# Carbonate-extracted integral membrane proteins of adult mouse skeletal muscle (1 to 182 of 1094)

Total membranes from adult mouse skeletal muscle were treated with sodium carbonate at pH 11 to enrich integral membrane proteins. These were solubilized, run briefly on a gel, digested with trypsin and analysed by LC-MS/MS. The study compared calcium pumps, including the SERCA pumps of the sarcoplasmic reticulum, across organs.

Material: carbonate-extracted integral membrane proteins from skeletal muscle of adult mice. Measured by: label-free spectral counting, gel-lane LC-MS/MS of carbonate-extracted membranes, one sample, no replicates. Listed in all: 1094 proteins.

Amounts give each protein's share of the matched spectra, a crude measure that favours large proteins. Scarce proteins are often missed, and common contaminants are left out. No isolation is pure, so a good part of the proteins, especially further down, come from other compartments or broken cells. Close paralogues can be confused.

Rank	Gene name	Accession	Name	Amount (%)	Annotated in
1	Atp2a1	Q8R429	Sarcoplasmic/endoplasmic reticulum calcium ATPase 1	8.8	endoplasmic reticulum and sarcoplasmic reticulum membrane
2	Ttn	A2ASS6	Titin	4.4	cytoplasm and nucleus
3	Myh4	Q5SX39	Myosin-4	2.8	cytoplasm and myofibril
4	Neb	A0A571BF58	Nebulin	2	
5	Ryr1	E9PZQ0	Ryanodine receptor 1	1.7	sarcoplasmic reticulum membrane
6	Slc25a4	P48962	ADP/ATP translocase 1	1.6	mitochondrion and membrane
7	Vdac1	Q60932	Non-selective voltage-gated ion channel VDAC1	0.97	mitochondrion and cell membrane
8	Plec	Q9QXS1	Plectin	0.66	cytoplasm and cytoskeleton
9	Col6a3	E9PWQ3	Collagen alpha-3(VI) chain	0.61	
10	Atp5f1b	P56480	ATP synthase F(1) complex catalytic subunit beta, mitochondrial	0.58	mitochondrion
11	Gapdh	P16858	Glyceraldehyde-3-phosphate dehydrogenase	0.56	cytoplasm and cytosol
12	Ckmt2	Q6P8J7	Creatine kinase S-type, mitochondrial	0.56	mitochondrion
13	Acta2	P62737	Actin, aortic smooth muscle	0.54	cytoplasm and cytoskeleton
14	Immt	Q8CAQ8	MICOS complex subunit Mic60	0.53	mitochondrion
15	Actb	P60710	Actin, cytoplasmic 1	0.52	cytoplasm and cytoskeleton
16	Actn3	O88990	Alpha-actinin-3	0.51	
17	Atp5f1a	Q03265	ATP synthase F(1) complex subunit alpha, mitochondrial	0.51	mitochondrion and cell membrane
18	Dmd	P11531	Dystrophin	0.49	cell membrane and sarcolemma
19	Cacna1s	Q02789	Voltage-dependent L-type calcium channel subunit alpha-1S	0.49	cell membrane and sarcolemma
20	Slc25a12	Q8BH59	Electrogenic aspartate/glutamate antiporter SLC25A12, mitochondrial	0.48	mitochondrion
21	Uqcrc1	Q9CZ13	Cytochrome b-c1 complex subunit 1, mitochondrial	0.46	mitochondrion
22	Slc25a3	Q8VEM8	Solute carrier family 25 member 3	0.46	mitochondrion
23	Pygm	Q9WUB3	Glycogen phosphorylase, muscle form	0.45	
24	Ndufs1	Q91VD9	NADH-ubiquinone oxidoreductase 75 kDa subunit, mitochondrial	0.45	mitochondrion
25	Ogdh	Q60597	2-oxoglutarate dehydrogenase complex component E1	0.44	mitochondrion and nucleus
26	Gpd2	Q64521	Glycerol-3-phosphate dehydrogenase, mitochondrial	0.41	mitochondrion
27	Mybpc2	Q5XKE0	Myosin-binding protein C, fast-type	0.4	
28	Cacna2d1	O08532	Voltage-dependent calcium channel subunit alpha-2/delta-1	0.39	membrane and cell membrane
29	Myh1	Q5SX40	Myosin-1	0.39	cytoplasm and myofibril
30	Myom1	Q62234	Myomesin-1	0.38	cytoplasm and myofibril
31	Cpt1b	Q924X2	Carnitine O-palmitoyltransferase 1, muscle isoform	0.38	mitochondrion
32	Srl	Q7TQ48	Sarcalumenin	0.38	sarcoplasmic reticulum lumen and sarcoplasmic reticulum membrane
33	Ndufs2	Q91WD5	NADH dehydrogenase [ubiquinone] iron-sulfur protein 2, mitochondrial	0.38	mitochondrion
34	Ckm	P07310	Creatine kinase M-type	0.37	cytoplasm
35	Pfkm	P47857	ATP-dependent 6-phosphofructokinase, muscle type	0.36	cytoplasm and cell projection
36	Aldoa	P05064	Fructose-bisphosphate aldolase A	0.34	cytoplasm and myofibril
37	Atp1a2	Q6PIE5	Sodium/potassium-transporting ATPase subunit alpha-2	0.34	membrane and cell membrane
38	Myom2	Q3UQS9	Myomesin-2	0.34	
39	Uqcrc2	Q9DB77	Cytochrome b-c1 complex subunit 2, mitochondrial	0.33	mitochondrion
40	Atp1a1	Q8VDN2	Sodium/potassium-transporting ATPase subunit alpha-1	0.33	cell membrane and basolateral cell membrane
41	Acsl1	P41216	Long-chain-fatty-acid--CoA ligase 1	0.32	mitochondrion and peroxisome
42	Atp5pb	Q9CQQ7	ATP synthase peripheral stalk subunit b, mitochondrial	0.32	mitochondrion
43	Aco2	Q99KI0	Aconitate hydratase, mitochondrial	0.32	mitochondrion
44	Dysf	Q9ESD7	Dysferlin	0.31	cell membrane and sarcolemma
45	Ndufv1	Q91YT0	NADH dehydrogenase [ubiquinone] flavoprotein 1, mitochondrial	0.31	mitochondrion
46	Lama2	Q60675	Laminin subunit alpha-2	0.3	secreted and extracellular space
47	Pkm	P52480	Pyruvate kinase PKM	0.29	cytoplasm and nucleus
48	Ppp1r3a	Q99MR9	Protein phosphatase 1 regulatory subunit 3A	0.28	membrane
49	Flnc	Q8VHX6	Filamin-C	0.27	cytoplasm and membrane
50	Hadha	Q8BMS1	Trifunctional enzyme subunit alpha, mitochondrial	0.27	mitochondrion
51	Eno3	P21550	Beta-enolase	0.27	cytoplasm
52	Casq1	O09165	Calsequestrin-1	0.26	endoplasmic reticulum and sarcoplasmic reticulum
53	Fasn	P19096	Fatty acid synthase	0.26	cytoplasm and melanosome
54	Speg	Q62407	Striated muscle-specific serine/threonine-protein kinase	0.26	nucleus
55	Trdn	E9Q9K5	Triadin	0.25	sarcoplasmic reticulum membrane
56	Cyc1	Q9D0M3	Cytochrome c1, heme protein, mitochondrial	0.24	mitochondrion
57	Sdha	Q8K2B3	Succinate dehydrogenase [ubiquinone] flavoprotein subunit, mitochondrial	0.24	mitochondrion
58	Col6a1	Q04857	Collagen alpha-1(VI) chain	0.24	secreted and extracellular space
59	Nnt	Q61941	NAD(P) transhydrogenase, mitochondrial	0.24	mitochondrion
60	Acadvl	P50544	Very long-chain specific acyl-CoA dehydrogenase, mitochondrial	0.24	mitochondrion
61	Hspa8	P63017	Heat shock cognate 71 kDa protein	0.23	cytoplasm and melanosome
62	Ndufa9	Q9DC69	NADH dehydrogenase [ubiquinone] 1 alpha subcomplex subunit 9, mitochondrial	0.23	mitochondrion
63	Ehd2	Q8BH64	EH domain-containing protein 2	0.22	cell membrane and membrane
64	Ndufa10	Q99LC3	NADH dehydrogenase [ubiquinone] 1 alpha subcomplex subunit 10, mitochondrial	0.22	mitochondrion
65	Sptan1	P16546	Spectrin alpha chain, non-erythrocytic 1	0.22	cytoplasm and cytoskeleton
66	Opa1	P58281	Dynamin-like GTPase OPA1, mitochondrial	0.22	mitochondrion
67	Slc4a1	P04919	Band 3 anion transport protein	0.21	cell membrane and basolateral cell membrane
68	Hhatl	Q9D1G3	Protein-cysteine N-palmitoyltransferase HHAT-like protein	0.21	endoplasmic reticulum
69	Des	P31001	Desmin	0.21	cytoplasm and myofibril
70	Etfdh	Q921G7	Electron transfer flavoprotein-ubiquinone oxidoreductase, mitochondrial	0.21	mitochondrion
71	Mtco2	P00405	Cytochrome c oxidase subunit 2	0.21	mitochondrion
72	Alb	P07724	Albumin	0.21	secreted
73	Uqcrfs1	Q9CR68	Cytochrome b-c1 complex subunit Rieske, mitochondrial	0.2	mitochondrion
74	Jph1	Q9ET80	Junctophilin-1	0.2	cell membrane and endoplasmic reticulum
75	Cs	Q9CZU6	Citrate synthase, mitochondrial	0.2	mitochondrion
76	Uqcrb	Q9D855	Cytochrome b-c1 complex subunit 7	0.19	mitochondrion
77	Vim	P20152	Vimentin	0.19	cytoplasm and cytoskeleton
78	Pgm1	Q9D0F9	Phosphoglucomutase-1	0.19	cytoplasm
79	Pc	Q05920	Pyruvate carboxylase, mitochondrial	0.19	mitochondrion
80	Hspa5	P20029	Endoplasmic reticulum chaperone BiP	0.19	endoplasmic reticulum and melanosome
81	Lamb2	Q61292	Laminin subunit beta-2	0.19	secreted and extracellular space
82	Letm1	Q9Z2I0	Mitochondrial proton/calcium exchanger protein	0.19	mitochondrion
83	Cox4i1	P19783	Cytochrome c oxidase subunit 4 isoform 1, mitochondrial	0.19	mitochondrion
84	Pbxip1	Q3TVI8	Pre-B-cell leukemia transcription factor-interacting protein 1	0.19	cytoplasm and cytoskeleton
85	Dlat	Q8BMF4	Dihydrolipoyllysine-residue acetyltransferase component of pyruvate dehydrogenase complex, mitochondrial	0.19	mitochondrion
86	Ldha	P06151	L-lactate dehydrogenase A chain	0.18	cytoplasm
87	Slc25a11	Q9CR62	Mitochondrial 2-oxoglutarate/malate carrier protein	0.18	mitochondrion
88	Pdha1	P35486	Pyruvate dehydrogenase E1 component subunit alpha, somatic form, mitochondrial	0.18	mitochondrion
89	Vdac3	Q60931	Non-selective voltage-gated ion channel VDAC3	0.18	mitochondrion and membrane
90	Col6a2	Q02788	Collagen alpha-2(VI) chain	0.18	secreted and extracellular space
91	Atp2a2	O55143	Sarcoplasmic/endoplasmic reticulum calcium ATPase 2	0.18	endoplasmic reticulum and sarcoplasmic reticulum membrane
92	Aifm1	Q9Z0X1	Apoptosis-inducing factor 1, mitochondrial	0.18	mitochondrion and cytoplasm
93	Atl2	Q6PA06	Atlastin-2	0.18	endoplasmic reticulum
94	Acaa2	Q8BWT1	3-ketoacyl-CoA thiolase, mitochondrial	0.18	mitochondrion
95	Hadhb	Q99JY0	Trifunctional enzyme subunit beta, mitochondrial	0.18	mitochondrion and endoplasmic reticulum
96	Sptbn1	Q62261	Spectrin beta chain, non-erythrocytic 1	0.18	cytoplasm and cytoskeleton
97	Trim72	Q1XH17	Tripartite motif-containing protein 72	0.18	cell membrane and sarcolemma
98	Ndufb9	Q9CQJ8	NADH dehydrogenase [ubiquinone] 1 beta subcomplex subunit 9	0.17	mitochondrion
99	Actn2	Q9JI91	Alpha-actinin-2	0.17	cytoplasm and myofibril
100	Vdac2	Q60930	Non-selective voltage-gated ion channel VDAC2	0.17	mitochondrion and membrane
101	Myh2	G3UW82	Myosin-2	0.17	cytoplasm and myofibril
102	Fbn1	Q61554	Fibrillin-1	0.17	secreted and extracellular space
103	Mrc1	Q61830	Macrophage mannose receptor 1	0.17	endosome membrane and cell membrane
104	Jph2	Q9ET78	Junctophilin-2	0.17	cell membrane and sarcoplasmic reticulum membrane
105	Mdh2	P08249	Malate dehydrogenase, mitochondrial	0.17	mitochondrion
106	Rpn1	Q91YQ5	Dolichyl-diphosphooligosaccharide--protein glycosyltransferase subunit 1	0.17	endoplasmic reticulum
107	Pgk1	P09411	Phosphoglycerate kinase 1	0.17	cytoplasm and cytosol
108	Hspd1	P63038	60 kDa heat shock protein, mitochondrial	0.17	mitochondrion
109	Myl1	P05977	Myosin light chain 1/3, skeletal muscle isoform	0.17	
110	Sacm1l	Q9EP69	Phosphatidylinositol-3-phosphatase SAC1	0.17	endoplasmic reticulum and Golgi
111	Dld	O08749	Dihydrolipoyl dehydrogenase, mitochondrial	0.16	mitochondrion and nucleus
112	Ndufs3	Q9DCT2	NADH dehydrogenase [ubiquinone] iron-sulfur protein 3, mitochondrial	0.16	mitochondrion
113	Afg3l2	Q8JZQ2	Mitochondrial inner membrane m-AAA protease component AFG3L2	0.16	mitochondrion
114	Got2	P05202	Aspartate aminotransferase, mitochondrial	0.16	mitochondrion and cell membrane
115	Acat1	Q8QZT1	Acetyl-CoA acetyltransferase, mitochondrial	0.16	mitochondrion
116	Myl11	P97457	Myosin regulatory light chain 11	0.15	
117	Abcc9	P70170	ATP-binding cassette sub-family C member 9	0.15	membrane
118	Idh3b	Q91VA7	Isocitrate dehydrogenase	0.15	
119	Samm50	Q8BGH2	Sorting and assembly machinery component 50 homolog	0.15	mitochondrion and cytoplasm
120	Atp5f1c	Q91VR2	ATP synthase F(1) complex subunit gamma, mitochondrial	0.15	mitochondrion
121	Anpep	P97449	Aminopeptidase N	0.15	cell membrane
122	Atp5pd	Q9DCX2	ATP synthase peripheral stalk subunit d, mitochondrial	0.15	mitochondrion
123	Dlst	Q9D2G2	Dihydrolipoyllysine-residue succinyltransferase component of 2-oxoglutarate dehydrogenase complex, mitochondrial	0.15	mitochondrion and nucleus
124	Canx	P35564	Calnexin	0.15	endoplasmic reticulum and mitochondrion
125	Ndufa13	Q9ERS2	NADH dehydrogenase [ubiquinone] 1 alpha subcomplex subunit 13	0.15	mitochondrion and nucleus
126	Coq8a	Q60936	Atypical kinase COQ8A, mitochondrial	0.15	mitochondrion
127	Ces1d	Q8VCT4	Carboxylesterase 1D	0.14	endoplasmic reticulum and cytoplasm
128	Tubb4b	P68372	Tubulin beta-4B chain	0.14	cytoplasm and cytoskeleton
129	Esyt1	Q3U7R1	Extended synaptotagmin-1	0.14	endoplasmic reticulum and cell membrane
130	Pdhb	Q9D051	Pyruvate dehydrogenase E1 component subunit beta, mitochondrial	0.14	mitochondrion
131	Nid1	P10493	Nidogen-1	0.14	secreted and extracellular space
132	Cox5b	P19536	Cytochrome c oxidase subunit 5B, mitochondrial	0.14	mitochondrion
133	Lamc1	P02468	Laminin subunit gamma-1	0.14	secreted and extracellular space
134	Cox6c	Q9CPQ1	Cytochrome c oxidase subunit 6C	0.14	mitochondrion
135	Dhrs7c	Q8CHS7	Dehydrogenase/reductase SDR family member 7C	0.14	sarcoplasmic reticulum membrane
136	Slc25a20	Q9Z2Z6	Mitochondrial carnitine/acylcarnitine carrier protein	0.14	mitochondrion
137	Stim1	P70302	Stromal interaction molecule 1	0.13	cell membrane and endoplasmic reticulum
138	Atp5po	Q9DB20	ATP synthase peripheral stalk subunit OSCP, mitochondrial	0.13	mitochondrion
139	Phb2	O35129	Prohibitin-2	0.13	mitochondrion and cytoplasm
140	Gpi	P06745	Glucose-6-phosphate isomerase	0.13	cytoplasm and secreted
141	Fh	P97807	Fumarate hydratase, mitochondrial	0.13	mitochondrion and cytoplasm
142	Lrpprc	Q6PB66	Leucine-rich PPR motif-containing protein, mitochondrial	0.13	mitochondrion and nucleus
143	Ndufb6	Q3UIU2	NADH dehydrogenase [ubiquinone] 1 beta subcomplex subunit 6	0.13	mitochondrion
144	Cpt2	P52825	Carnitine O-palmitoyltransferase 2, mitochondrial	0.13	mitochondrion
145	Vapa	Q9WV55	Vesicle-associated membrane protein-associated protein A	0.13	endoplasmic reticulum and cell membrane
146	Sptb	P15508	Spectrin beta chain, erythrocytic	0.13	cytoplasm and cytoskeleton
147	Acad9	Q8JZN5	Complex I assembly factor ACAD9, mitochondrial	0.13	mitochondrion
148	Idh3a	Q9D6R2	Isocitrate dehydrogenase [NAD] subunit alpha, mitochondrial	0.13	mitochondrion
149	Ndufv2	Q9D6J6	NADH dehydrogenase [ubiquinone] flavoprotein 2, mitochondrial	0.13	mitochondrion
150	Acadl	P51174	Long-chain specific acyl-CoA dehydrogenase, mitochondrial	0.13	mitochondrion
151	Tmem38a	Q3TMP8	Trimeric intracellular cation channel type A	0.13	sarcoplasmic reticulum membrane and nucleus
152	Cltc	Q68FD5	Clathrin heavy chain 1	0.12	cytoplasmic vesicle membrane and membrane
153	Jsrp1	Q3MI48	Junctional sarcoplasmic reticulum protein 1	0.12	sarcoplasmic reticulum membrane and endoplasmic reticulum
154	Ndufa7	Q9Z1P6	NADH dehydrogenase [ubiquinone] 1 alpha subcomplex subunit 7	0.12	mitochondrion
155	Phb1	P67778	Prohibitin 1	0.12	mitochondrion and nucleus
156	Ndufa12	Q7TMF3	NADH dehydrogenase [ubiquinone] 1 alpha subcomplex subunit 12	0.12	mitochondrion
157	Abcb7	Q61102	Iron-sulfur clusters transporter ABCB7, mitochondrial	0.12	mitochondrion
158	Hspa9	P38647	Stress-70 protein, mitochondrial	0.12	mitochondrion and nucleus
159	Rab1a	P62821	Ras-related protein Rab-1A	0.12	Golgi and endoplasmic reticulum
160	Cavin1	O54724	Caveolae-associated protein 1	0.12	membrane and caveola
161	Plin4	O88492	Perilipin-4	0.12	cell membrane and cytoplasm
162	Ampd1	Q3V1D3	AMP deaminase 1	0.12	
163	Slc27a1	Q60714	Long-chain fatty acid transport protein 1	0.12	cell membrane and mitochondrion
164	Pgam2	O70250	Phosphoglycerate mutase 2	0.12	
165	Rtn4	Q99P72	Reticulon-4	0.12	endoplasmic reticulum and cell membrane
166	Epb41l2	O70318	Band 4.1-like protein 2	0.12	cytoplasm and cytoskeleton
167	Anxa2	P07356	Annexin A2	0.12	secreted and extracellular space
168	Tuba1b	P05213	Tubulin alpha-1B chain	0.12	cytoplasm and cytoskeleton
169	Mbp	P04370	Myelin basic protein	0.12	myelin membrane and cytoplasm
170	Acta1	P68134	Actin, alpha skeletal muscle	0.12	cytoplasm and cytoskeleton
171	Slc12a2	P55012	Solute carrier family 12 member 2	0.12	basolateral cell membrane
172	Apmap	Q9D7N9	Adipocyte plasma membrane-associated protein	0.12	membrane
173	Sucla2	Q9Z2I9	Succinate--CoA ligase [ADP-forming] subunit beta, mitochondrial	0.12	mitochondrion
174	Ndufc2	Q9CQ54	NADH dehydrogenase [ubiquinone] 1 subunit C2	0.12	mitochondrion
175	Emc1	Q8C7X2	ER membrane protein complex subunit 1	0.11	endoplasmic reticulum
176	Bcap31	Q61335	B-cell receptor-associated protein 31	0.11	endoplasmic reticulum
177	Ndufb10	Q9DCS9	NADH dehydrogenase [ubiquinone] 1 beta subcomplex subunit 10	0.11	mitochondrion
178	Chchd3	Q9CRB9	MICOS complex subunit Mic19	0.11	mitochondrion and cytoplasm
179	Cyb5r1	Q9DB73	NADH-cytochrome b5 reductase 1	0.11	membrane
180	Rpn2	Q9DBG6	Dolichyl-diphosphooligosaccharide--protein glycosyltransferase subunit 2	0.11	endoplasmic reticulum
181	Ndufs7	Q9DC70	NADH dehydrogenase [ubiquinone] iron-sulfur protein 7, mitochondrial	0.11	mitochondrion
182	Mtnd4	P03911	NADH-ubiquinone oxidoreductase chain 4	0.11	mitochondrion

SERCA1 (Atp2a1), the fast-muscle sarcoplasmic reticulum calcium pump, is by far the top entry, and ryanodine receptor 1 ranks high, with Cav1.1 also among the leading entries. Giant sarcomere proteins titin and nebulin, the fast myosin Myh4 and many mitochondrial and metabolic proteins remain in the fraction, so it is not a pure integral membrane preparation. Myelin protein P0 and periaxin come from peripheral nerves within the muscle. Values are shares of the sample's total spectra, not amounts.